14,15-EpETE

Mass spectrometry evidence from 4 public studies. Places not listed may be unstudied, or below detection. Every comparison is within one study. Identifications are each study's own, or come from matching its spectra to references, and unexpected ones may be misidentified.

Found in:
  blood plasma (Homo sapiens) — 2 studies
  lung (Mus musculus) — 1 study
  liver (Mus musculus) — 1 study